Gallus gallus BCL9L, BCL9 like

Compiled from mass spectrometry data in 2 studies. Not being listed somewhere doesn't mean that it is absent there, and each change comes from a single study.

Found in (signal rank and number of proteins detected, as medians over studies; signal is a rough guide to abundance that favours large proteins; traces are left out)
- DT40 cells [rank 2600 of 6100 (1 study)]

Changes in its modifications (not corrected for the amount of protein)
- S122 phosphorylation (A0A3Q2U7D7): diapause (cold storage at 16 °C for about a week) vs fresh [chicken embryos (blastoderm)]: 2x lower (n=3)
- S122 phosphorylation (A0A3Q2U7D7): 4 h incubation at 37.8 °C vs diapause [chicken embryos (blastoderm)]: 1.9x higher (n=3)
- S808 phosphorylation (A0A3Q2U7D7): cold storage at 16 °C for 1 day vs fresh [chicken embryos (blastoderm)]: 1.4x lower (n=3)